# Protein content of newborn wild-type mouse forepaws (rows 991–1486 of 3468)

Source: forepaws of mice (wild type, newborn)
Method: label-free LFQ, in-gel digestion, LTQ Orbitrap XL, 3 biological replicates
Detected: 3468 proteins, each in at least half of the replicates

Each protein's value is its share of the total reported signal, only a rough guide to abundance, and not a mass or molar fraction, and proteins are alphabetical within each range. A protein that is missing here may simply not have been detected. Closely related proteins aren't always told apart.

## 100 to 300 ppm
symbol,name
Abce1,ATP-binding cassette sub-family E member 1
Abracl,Costars family protein ABRACL
Adh1,Alcohol dehydrogenase 1
Adk,Adenosine kinase
Anxa11,Annexin A11
Apobec2,C->U-editing enzyme APOBEC-2
Arl1,ADP-ribosylation factor-like protein 1
Arpc5,Actin-related protein 2/3 complex subunit 5
Asah1,Acid ceramidase
Atl3,Atlastin-3
Atp2a3,Sarcoplasmic/endoplasmic reticulum calcium ATPase 3
Atp5me,"ATP synthase F(0) complex subunit e, mitochondrial"
Bzw1,eIF5-mimic protein 2
Cdc5l,Cell division cycle 5-like protein
Clta,Clathrin light chain A
Crabp1,Cellular retinoic acid-binding protein 1
Ddx6,Probable ATP-dependent RNA helicase DDX6
Dpt,Dermatopontin
Eci1,"Enoyl-CoA delta isomerase 1, mitochondrial"
Elob,Elongin-B
Esyt2,Extended synaptotagmin-2
Fam114a1,Protein Noxp20
Fau,Ubiquitin-like FUBI-ribosomal protein eS30 fusion protein
Fdps,Farnesyl pyrophosphate synthase
Fkbp4,Peptidyl-prolyl cis-trans isomerase FKBP4
Galk1,Galactokinase
Gatd3,"Glutamine amidotransferase-like class 1 domain-containing protein 3, mitochondrial"
Gdi1,Rab GDP dissociation inhibitor alpha
Glrx,Glutaredoxin-1
Gm2a,Ganglioside GM2 activator
Gnb2,Guanine nucleotide-binding protein G(I)/G(S)/G(T) subunit beta-2
Gpx8,Probable glutathione peroxidase 8
Hsd17b8,(3R)-3-hydroxyacyl-CoA dehydrogenase
Itga6,Integrin alpha-6
Itih2,Inter-alpha-trypsin inhibitor heavy chain H2
Kdelr2,ER lumen protein-retaining receptor 2
Krtap13-21,Keratin-associated protein
Lama4,Laminin subunit alpha-4
Lasp1,LIM and SH3 domain protein 1
Ldhb,L-lactate dehydrogenase B chain
Lmnb2,Lamin-B2
Macroh2a2,Core histone macro-H2A.2
Mcm4,DNA replication licensing factor MCM4
Mta2,Metastasis-associated protein MTA2
Ndufa9,"NADH dehydrogenase [ubiquinone] 1 alpha subcomplex subunit 9, mitochondrial"
Nt5e,5'-nucleotidase
Pgrmc1,Membrane-associated progesterone receptor component 1
Por,NADPH--cytochrome P450 reductase
Ppid,Peptidyl-prolyl cis-trans isomerase D
Prdx3,"Thioredoxin-dependent peroxide reductase, mitochondrial"
Prpf40a,Pre-mRNA-processing factor 40 homolog A
Prrc1,Protein PRRC1
Ptpa,Serine/threonine-protein phosphatase 2A activator
Rps6ka3,Ribosomal protein S6 kinase alpha-3
Sae1,SUMO-activating enzyme subunit 1
Samhd1,Deoxynucleoside triphosphate triphosphohydrolase SAMHD1
Scfd1,Sec1 family domain-containing protein 1
Sh3bgrl3,SH3 domain-binding glutamic acid-rich-like protein 3
Smarcc2,SWI/SNF complex subunit SMARCC2
Snrpd3,Small nuclear ribonucleoprotein Sm D3
Srp72,Signal recognition particle subunit SRP72
Srsf6,Serine/arginine-rich splicing factor 6
Sucla2,"Succinate--CoA ligase [ADP-forming] subunit beta, mitochondrial"
Supt16h,FACT complex subunit SPT16
Twf1,Twinfilin-1
U2af1,Splicing factor U2AF 35 kDa subunit
Ubtf,Nucleolar transcription factor 1
Xpnpep1,Xaa-Pro aminopeptidase 1
Xpo5,Exportin-5

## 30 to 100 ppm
symbol,description
Abcf1,ATP-binding cassette sub-family F member 1
Abhd14b,Putative protein-lysine deacylase ABHD14B
Acads,"Short-chain specific acyl-CoA dehydrogenase, mitochondrial"
Acin1,Apoptotic chromatin condensation inducer in the nucleus
Acot1,Acyl-coenzyme A thioesterase 1
Acot9/Acot10,"Acyl-coenzyme A thioesterase 9, mitochondrial"
Acp5,Tartrate-resistant acid phosphatase type 5
Acsf2,"Medium-chain acyl-CoA ligase ACSF2, mitochondrial"
Acsl1,Long-chain-fatty-acid--CoA ligase 1
Actl6a,Actin-like protein 6A
Adh7,All-trans-retinol dehydrogenase [NAD(+)] ADH7
Adprh,ADP-ribosylhydrolase ARH1
Aebp1,Adipocyte enhancer-binding protein 1
Ago2,Protein argonaute-2
Aimp1,Aminoacyl tRNA synthase complex-interacting multifunctional protein 1
Alad,Delta-aminolevulinic acid dehydratase
Aldh4a1,"Delta-1-pyrroline-5-carboxylate dehydrogenase, mitochondrial"
Aldh7a1,Alpha-aminoadipic semialdehyde dehydrogenase
Aldh9a1,4-trimethylaminobutyraldehyde dehydrogenase
Alox12b,"Arachidonate 12-lipoxygenase, 12R-type"
Alpl,"Alkaline phosphatase, tissue-nonspecific isozyme"
Ankfy1,Rabankyrin-5
Anxa3,Annexin A3
Ap1g1,AP-1 complex subunit gamma-1
Ap3b1,AP-3 complex subunit beta-1
Ap3d1,AP-3 complex subunit delta-1
Apex1,DNA repair nuclease/redox regulator APEX1
Apool,MICOS complex subunit Mic27
Aqp1,Aquaporin-1
Arap1,"Arf-GAP with Rho-GAP domain, ANK repeat and PH domain-containing protein 1"
Arf6,ADP-ribosylation factor 6
Arl3,ADP-ribosylation factor-like protein 3
Arl8b,ADP-ribosylation factor-like protein 8B
Atox1,Copper transport protein ATOX1
Atp2b4,Plasma membrane calcium-transporting ATPase 4
Atp5f1d,"ATP synthase F(1) complex subunit delta, mitochondrial"
Atp5mg,"ATP synthase F(0) complex subunit g, mitochondrial"
Bag6,Large proline-rich protein BAG6
Bcap31,B-cell receptor-associated protein 31
Bcat2,"Branched-chain-amino-acid aminotransferase, mitochondrial"
Bclaf1,Bcl-2-associated transcription factor 1
Bpifb9b,"BPI fold containing family B, member 9B"
Btf3l4,Transcription factor BTF3 homolog 4
C1qbp,"Complement component 1 Q subcomponent-binding protein, mitochondrial"
Cald1,Caldesmon 1
Carm1,Histone-arginine methyltransferase CARM1
Casq2,Calsequestrin-2
Cast,Calpastatin
Cavin2,Caveolae-associated protein 2
Cavin3,Caveolae-associated protein 3
Cbr2,Carbonyl reductase [NADPH] 2
Cbr3,Carbonyl reductase [NADPH] 3
Ccar2,Cell cycle and apoptosis regulator protein 2
Cd36,Platelet glycoprotein 4
Cd44,CD44 antigen
Cd47,Leukocyte surface antigen CD47
Cdc37,Hsp90 co-chaperone Cdc37
Cdh1,Cadherin-1
Cdh13,Cadherin-13
Cdk1,Cyclin-dependent kinase 1
Cdsn,Corneodesmosin
Chil3,Chitinase-like protein 3
Chmp4b,Charged multivesicular body protein 4b
Ckmt2,"Creatine kinase S-type, mitochondrial"
Clec3a,C-type lectin domain family 3 member A
Clec3b,Tetranectin
Clic3,Chloride intracellular channel protein 3
Cnbp,CCHC-type zinc finger nucleic acid binding protein
Cnn2,Calponin-2
Cnpy2,Protein canopy homolog 2
Col15a1,Collagen alpha-1(XV) chain
Col18a1,Collagen alpha-1(XVIII) chain
Col5a1,Collagen alpha-1(V) chain
Col5a2,Collagen alpha-2(V) chain
Col9a2,Collagen alpha-2(IX) chain
Comt,Catechol O-methyltransferase
Cope,Coatomer subunit epsilon
Copg2,Coatomer subunit gamma-2
Cops2,COP9 signalosome complex subunit 2
Cops3,COP9 signalosome complex subunit 3
Cops4,COP9 signalosome complex subunit 4
Cops7a,COP9 signalosome complex subunit 7a
Cops8,COP9 signalosome complex subunit 8
Coro1a,Coronin-1A
Cp,Ceruloplasmin
Cpm,Carboxypeptidase M
Cpne1,Copine-1
Cpne3,Copine-3
Cpt2,"Carnitine O-palmitoyltransferase 2, mitochondrial"
Crk,Adapter molecule crk
Crkl,Crk-like protein
Csde1,Cold shock domain-containing protein E1
Csnk2a2,Casein kinase II subunit alpha'
Csnk2b,Casein kinase II subunit beta
Csrp3,Cysteine and glycine-rich protein 3
Cstf3,Cleavage stimulation factor subunit 3
Ctbp1,C-terminal-binding protein 1
Ctnna2,Catenin alpha-2
Ctsa,Lysosomal protective protein
Ctsz,Cathepsin Z
Cul1,Cullin-1
Cul3,Cullin-3
Cul5,Cullin-5
Cyb5b,Cytochrome b5 type B
Cygb,Cytoglobin
Dab2,Disabled homolog 2
Dad1,Dolichyl-diphosphooligosaccharide--protein glycosyltransferase subunit DAD1
Dbnl,Drebrin-like protein
Dcps,m7GpppX diphosphatase
Ddx21,Nucleolar RNA helicase 2
Ddx23,Probable ATP-dependent RNA helicase DDX23
Ddx46,Probable ATP-dependent RNA helicase DDX46
Decr1,"2,4-dienoyl-CoA reductase [(3E)-enoyl-CoA-producing], mitochondrial"
Dkc1,H/ACA ribonucleoprotein complex subunit DKC1
Dnaja2,DnaJ homolog subfamily A member 2
Dnajc8,DnaJ homolog subfamily C member 8
Dnpep,Aspartyl aminopeptidase
Dpm1,Dolichol-phosphate mannosyltransferase subunit 1
Drg1,Developmentally-regulated GTP-binding protein 1
Dync1i2,Cytoplasmic dynein 1 intermediate chain 2
Dync1li1,Cytoplasmic dynein 1 light intermediate chain 1
Dynll1,"Dynein light chain 1, cytoplasmic"
Efhd2,EF-hand domain-containing protein D2
Efl1,Elongation factor-like GTPase 1
Ehbp1l1,EH domain-binding protein 1-like protein 1
Eif1ax/Eif1a,"Eukaryotic translation initiation factor 1A, X-chromosomal"
Eif2a,Eukaryotic translation initiation factor 2A
Eif2b5,Translation initiation factor eIF2B subunit epsilon
Eif2s2,Eukaryotic translation initiation factor 2 subunit 2
Eif3d,Eukaryotic translation initiation factor 3 subunit D
Eif3h,Eukaryotic translation initiation factor 3 subunit H
Eif3i,Eukaryotic translation initiation factor 3 subunit I
Eif3k,Eukaryotic translation initiation factor 3 subunit K
Eif3m,Eukaryotic translation initiation factor 3 subunit M
Eif4a2,Eukaryotic initiation factor 4A-II
Eif4e,Eukaryotic translation initiation factor 4E
Eif4g2,Eukaryotic translation initiation factor 4 gamma 2
Eln,Elastin
Emc1,ER membrane protein complex subunit 1
Emd,Emerin
Enoph1,Enolase-phosphatase E1
Ephx1,Epoxide hydrolase 1
Ergic1,Endoplasmic reticulum-Golgi intermediate compartment protein 1
Erlin2,Erlin-2
Ewsr1,RNA-binding protein EWS
FAM120A,Constitutive coactivator of PPAR-gamma-like protein 1
Fam162a,Protein FAM162A
Farsb,Phenylalanine--tRNA ligase beta subunit
Fbln1,Fibulin-1
Fbln2,Fibulin-2
Fkbp11,Peptidyl-prolyl cis-trans isomerase FKBP11
Fubp3,Far upstream element (FUSE) binding protein 3
Fxr1,RNA-binding protein FXR1
Gaa,Lysosomal alpha-glucosidase
Gart,Trifunctional purine biosynthetic protein adenosine-3
Gba1,Lysosomal acid glucosylceramidase
Gcat,"2-amino-3-ketobutyrate coenzyme A ligase, mitochondrial"
Glg1,Golgi apparatus protein 1
Gm6793,Heterogeneous nuclear ribonucleoprotein A3
Gmppb,Mannose-1-phosphate guanylyltransferase catalytic subunit beta
Gmps,GMP synthase [glutamine-hydrolyzing]
Gnaq,Guanine nucleotide-binding protein G(q) subunit alpha
Gnas,Guanine nucleotide-binding protein G(s) subunit alpha isoforms short
Gpx3,Glutathione peroxidase 3
Gpx7,Glutathione peroxidase 7
Grb2,Growth factor receptor-bound protein 2
Gstm5,Glutathione S-transferase Mu 5
H2bu2/H2bc26/H2bc21,H2B.U histone 2
H6pd,GDH/6PGL endoplasmic bifunctional protein
Hcfc1,Host cell factor 1
Hdac2,Histone deacetylase 2
Hdhd2,Haloacid dehalogenase-like hydrolase domain-containing protein 2
Hexb,Beta-hexosaminidase subunit beta
Hk2,Hexokinase-2
Hmbs,Porphobilinogen deaminase
Hmgb3,High mobility group protein B3
Hmgcl,"Hydroxymethylglutaryl-CoA lyase, mitochondrial"
Hnrnph2,Heterogeneous nuclear ribonucleoprotein H2
Hsd17b11,Estradiol 17-beta-dehydrogenase 11
Hsd17b4,Peroxisomal multifunctional enzyme type 2
Hspb2,Heat shock protein beta-2
Hsph1,Heat shock protein 105 kDa
Iars2,"Isoleucine--tRNA ligase, mitochondrial"
Idi1,Isopentenyl-diphosphate Delta-isomerase 1
Igf2bp3,Insulin-like growth factor 2 mRNA-binding protein 3
Ighg2b,Immunoglobulin heavy constant gamma 2B
Ighg2c,Ig gamma-2A chain C region secreted form
Impa1,Inositol monophosphatase 1
Impdh2,Inosine-5'-monophosphate dehydrogenase 2
Ipo4,Importin-4
Ipo9,Importin-9
Islr,Immunoglobulin superfamily containing leucine-rich repeat protein
Itga5,Integrin alpha-5
Itgav,Integrin alpha-V
Itih1,Inter-alpha-trypsin inhibitor heavy chain H1
Itih3,Inter-alpha-trypsin inhibitor heavy chain H3
Ivl,Involucrin
Klk7,Kallikrein-7
Kplce,KPRP N-terminal and LCE C-terminal like protein
Kprp,Keratinocyte proline-rich protein
Krt34,"Keratin, type I cuticular Ha4"
Krt6a,"Keratin, type II cytoskeletal 6A"
Krt80,"Keratin, type II cytoskeletal 80"
Krtap6-5,Keratin-associated protein 6-5
Ktn1,Kinectin
Lama2,Laminin subunit alpha-2
Lamp2,Lysosome-associated membrane glycoprotein 2
Lbr,Delta(14)-sterol reductase LBR
Letm1,Mitochondrial proton/calcium exchanger protein
Lima1,LIM domain and actin-binding protein 1
Lman2,Vesicular integral-membrane protein VIP36
Loricrin,Loricrin
Lrpap1,Alpha-2-macroglobulin receptor-associated protein
Lrrc47,Leucine-rich repeat-containing protein 47
Ltf,Lactotransferrin
Ly6g6c,Lymphocyte antigen 6 complex locus protein G6c
Lypla1,Acyl-protein thioesterase 1
Lypla2,Acyl-protein thioesterase 2
Man2a1,Alpha-mannosidase 2
Manf,Mesencephalic astrocyte-derived neurotrophic factor
Mapk14,Mitogen-activated protein kinase 14
Mapk3,Mitogen-activated protein kinase 3
Marcks,Myristoylated alanine-rich C-kinase substrate
Mars1,"Methionine--tRNA ligase, cytoplasmic"
Mat2a,S-adenosylmethionine synthase isoform type-2
Mcam,Cell surface glycoprotein MUC18
Mcu,"Calcium uniporter protein, mitochondrial"
Me1,NADP-dependent malic enzyme
Metap2,Methionine aminopeptidase 2
Micos13,MICOS complex subunit MIC13
Mlec,Malectin
Mpst,3-mercaptopyruvate sulfurtransferase
Mrc1,Macrophage mannose receptor 1
Mrc2,C-type mannose receptor 2
Mri1,Methylthioribose-1-phosphate isomerase
Mtarc2,Mitochondrial amidoxime reducing component 2
Mtatp8,ATP synthase F(0) complex subunit 8
Mtch2,Mitochondrial carrier homolog 2
Mtnd4,NADH-ubiquinone oxidoreductase chain 4
Mtpn,Myotrophin
Mtrex,Exosome RNA helicase MTR4
Myg1,MYG1 exonuclease
Myh4,Myosin-4
Myl3,Myosin light chain 3
Mylk,"Myosin light chain kinase, smooth muscle"
Myof,Myoferlin
Myom3,Myomesin-3
Myot,Myotilin
Myoz2,Myozenin-2
Naa15,"N-alpha-acetyltransferase 15, NatA auxiliary subunit"
Naga,Alpha-N-acetylgalactosaminidase
Nans,N-acetylneuraminate-9-phosphate synthase
Nars1,"Asparagine--tRNA ligase, cytoplasmic"
Nasp,Nuclear autoantigenic sperm protein
Naxd,ATP-dependent (S)-NAD(P)H-hydrate dehydratase
Ncam1,Neural cell adhesion molecule 1
Nckap1,Nck-associated protein 1
Ndufa12,NADH dehydrogenase [ubiquinone] 1 alpha subcomplex subunit 12
Ndufa13,NADH dehydrogenase [ubiquinone] 1 alpha subcomplex subunit 13
Ndufa4,Cytochrome c oxidase subunit NDUFA4
Ndufs2,"NADH dehydrogenase [ubiquinone] iron-sulfur protein 2, mitochondrial"
Ndufs4,"NADH dehydrogenase [ubiquinone] iron-sulfur protein 4, mitochondrial"
Ndufs8,"NADH dehydrogenase [ubiquinone] iron-sulfur protein 8, mitochondrial"
Ndufv2,"NADH dehydrogenase [ubiquinone] flavoprotein 2, mitochondrial"
Nes,Nestin
Nipsnap2,Protein NipSnap homolog 2
Nit2,Omega-amidase NIT2
Nt5dc2,5'-nucleotidase domain containing 2
Nucb2,Nucleobindin-2
Nudc,Nuclear migration protein nudC
Opa1,"Dynamin-like GTPase OPA1, mitochondrial"
Osbp,Oxysterol-binding protein 1
Pabpc4,Polyadenylate-binding protein
Pafah1b3,Platelet-activating factor acetylhydrolase IB subunit alpha1
Pak2,Serine/threonine-protein kinase PAK 2
Parva,Alpha-parvin
Pc,"Pyruvate carboxylase, mitochondrial"
Pck2,"Phosphoenolpyruvate carboxykinase [GTP], mitochondrial"
Pcolce,Procollagen C-endopeptidase enhancer 1
Pcyox1,Prenylcysteine oxidase 1
Pdap1,28 kDa heat- and acid-stable phosphoprotein
Pdcd6,Programmed cell death protein 6
Pdlim3,PDZ and LIM domain protein 3
Pdlim4,PDZ and LIM domain protein 4
Pds5b,Sister chromatid cohesion protein PDS5 homolog B
Pdxdc1,Pyridoxal-dependent decarboxylase domain-containing protein 1
Pfas,Phosphoribosylformylglycinamidine synthase
Pfkp,"ATP-dependent 6-phosphofructokinase, platelet type"
Pitpna,Phosphatidylinositol transfer protein alpha isoform
Pitrm1,"Presequence protease, mitochondrial"
Plg,Plasminogen
Plin3,Perilipin-3
Poglut3,Protein O-glucosyltransferase 3
Ppp1cb,Serine/threonine-protein phosphatase PP1-beta catalytic subunit
Ppp1r7,Protein phosphatase 1 regulatory subunit 7
Ppp2ca/Ppp2cb,Serine/threonine-protein phosphatase 2A catalytic subunit alpha isoform
Prkaca,cAMP-dependent protein kinase catalytic subunit alpha
Prkar2a,cAMP-dependent protein kinase type II-alpha regulatory subunit
Prmt1,Protein arginine N-methyltransferase 1
Psip1,PC4 and SFRS1-interacting protein
Psmd12,26S proteasome non-ATPase regulatory subunit 12
Psmd14,26S proteasome non-ATPase regulatory subunit 14
Psmd4,26S proteasome non-ATPase regulatory subunit 4
Psmd5,26S proteasome non-ATPase regulatory subunit 5
Ptgr1,Prostaglandin reductase 1
Ptpn23,Tyrosine-protein phosphatase non-receptor type 23
Ptrh2,"Peptidyl-tRNA hydrolase 2, mitochondrial"
Puf60,Poly(U)-binding-splicing factor PUF60
Pura,Transcriptional activator protein Pur-alpha
Purb,Transcriptional regulator protein Pur-beta
Pycr1,"Pyrroline-5-carboxylate reductase 1, mitochondrial"
Qdpr,Dihydropteridine reductase
Qki,KH domain-containing RNA-binding protein QKI
Rab18,Ras-related protein Rab-18
Raly,RNA-binding protein Raly
Ranbp2,E3 SUMO-protein ligase RanBP2
Rangap1,Ran GTPase-activating protein 1
Raver1,Ribonucleoprotein PTB-binding 1
Rbbp7,Histone-binding protein RBBP7
Rbm14,RNA-binding protein 14
Rbm25,RNA-binding protein 25
Rbm39,RNA-binding protein 39
Rcc1,Regulator of chromosome condensation
Rcc2,Protein RCC2
Rcn2,Reticulocalbin-2
Reep5,Receptor expression-enhancing protein 5
Rnpep,Aminopeptidase B
Rpl34,Large ribosomal subunit protein eL34
Rpl35a,Large ribosomal subunit protein eL33
Rpl36a,Large ribosomal subunit protein eL42
Rps21,Small ribosomal subunit protein eS21
Rps27,Small ribosomal subunit protein eS27
Rps28,Small ribosomal subunit protein eS28
Rps29,Small ribosomal subunit protein uS14
Rras,Ras-related protein R-Ras
Rrm1,Ribonucleoside-diphosphate reductase large subunit
Rtn2,Reticulon-2
Ruvbl1,RuvB-like 1
Ruvbl2,RuvB-like 2
S100a14,Protein S100-A14
Sap18,Histone deacetylase complex subunit SAP18
Scel,Sciellin
Sec23b,Protein transport protein Sec23B
Sec23ip,SEC23-interacting protein
Sec24b,"SEC24 homolog B, COPII coat complex component"
Serpina12,Serpin A12
Serpina1d,Alpha-1-antitrypsin 1-4
Serpina3n,"Serine (or cysteine) peptidase inhibitor, clade A, member 3N"
Serpinb3b,Serpin B10
Serpinc1,Antithrombin-III
Serpinf2,Alpha-2-antiplasmin
Serping1,Plasma protease C1 inhibitor
Sf1,Splicing factor 1
Sf3a3,Splicing factor 3A subunit 3
Sh3bgrl,Adapter Sh3bgrl
Skp1,S-phase kinase-associated protein 1
Smarca5,SWI/SNF-related matrix-associated actin-dependent regulator of chromatin subfamily A member 5
Smc2,Structural maintenance of chromosomes protein 2
Snrnp70,U1 small nuclear ribonucleoprotein 70 kDa
Snrpa,U1 small nuclear ribonucleoprotein A
Snrpb2,U2 small nuclear ribonucleoprotein B''
Snrpe,Small nuclear ribonucleoprotein E
Snrpg,Small nuclear ribonucleoprotein G
Snu13,NHP2-like protein 1
Snx12,Sorting nexin-12
Snx5,Sorting nexin-5
Snx6,Sorting nexin-6
Sod2,"Superoxide dismutase [Mn], mitochondrial"
Spart,Spartin
Spp1,Osteopontin
Sptbn2,Spectrin beta chain
Srp68,Signal recognition particle subunit SRP68
Srpk1,SRSF protein kinase 1
Srrt,Serrate RNA effector molecule homolog
Srsf10,Serine/arginine-rich splicing factor 10
Stfa2,Stefin-2
Stim1,Stromal interaction molecule 1
Strap,Serine-threonine kinase receptor-associated protein
Stx12,Syntaxin-12
Suclg1,"Succinate--CoA ligase [ADP/GDP-forming] subunit alpha, mitochondrial"
Suclg2,"Succinate--CoA ligase [GDP-forming] subunit beta, mitochondrial"
Sumo2,Small ubiquitin-related modifier 2
Svil,Supervillin
Tagln,Transgelin
Tcea1,Transcription elongation factor A protein 1
Tecr,Very-long-chain enoyl-CoA reductase
Tfg,TFG protein
Them5,Acyl-coenzyme A thioesterase THEM5
Thrap3,Thyroid hormone receptor-associated protein 3
Tln2,Talin-2
Tm9sf3,Transmembrane 9 superfamily member 3
Tnks1bp1,182 kDa tankyrase-1-binding protein
Tnnt1,"Troponin T, slow skeletal muscle"
Tnpo2,Transportin-2
Tollip,Toll-interacting protein
Tpd52,Tumor protein D52
Tpp1,Tripeptidyl-peptidase 1
Tra2b,Transformer-2 protein homolog beta
Trex2,Three prime repair exonuclease 2
Tsnax,Translin-associated protein X
Ttll12,Tubulin--tyrosine ligase-like protein 12
Tut1,Speckle targeted PIP5K1A-regulated poly(A) polymerase
Txn,Thioredoxin
Txndc12,Thioredoxin domain-containing protein 12
Txndc17,Thioredoxin domain-containing protein 17
Ubap2l,Ubiquitin-associated protein 2-like
Ube2i,SUMO-conjugating enzyme UBC9
Ube2k,Ubiquitin-conjugating enzyme E2 K
Ube2m,NEDD8-conjugating enzyme Ubc12
Ube2v2,Ubiquitin-conjugating enzyme E2 variant 2
Ubqln1,Ubiquilin-1
Uchl1,Ubiquitin carboxyl-terminal hydrolase isozyme L1
Uchl3/Uchl4,Ubiquitin carboxyl-terminal hydrolase isozyme L3
Ufm1,Ubiquitin-fold modifier 1
Uqcrb,Cytochrome b-c1 complex subunit 7
Uqcrq,Cytochrome b-c1 complex subunit 8
Usp14,Ubiquitin carboxyl-terminal hydrolase 14
Usp7,Ubiquitin carboxyl-terminal hydrolase 7
Vapb,Vesicle-associated membrane protein-associated protein B
Vbp1,Prefoldin subunit 3
Vcan,Versican core protein
Vps29,Vacuolar protein sorting-associated protein 29
Wars1,"Tryptophan--tRNA ligase, cytoplasmic"
Yars1,"Tyrosine--tRNA ligase, cytoplasmic"
Ybx1,Y-box-binding protein 1
Ykt6,Synaptobrevin homolog YKT6
Zyx,Zyxin